Lithocholic acid sulfate

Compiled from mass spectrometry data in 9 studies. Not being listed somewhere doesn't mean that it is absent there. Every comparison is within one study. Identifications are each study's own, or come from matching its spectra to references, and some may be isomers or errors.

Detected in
- blood plasma (Homo sapiens) — 8 studies
- blood serum (Homo sapiens) — 1 study
- blood serum (Homo sapiens with Plasmodium falciparum) — 1 study
- urine (Homo sapiens) — 1 study
- feces (microbial community with Homo sapiens) — 1 study

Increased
- Plasmodium falciparum malaria vs before infection [serum of children]: 2.4-fold (n=99)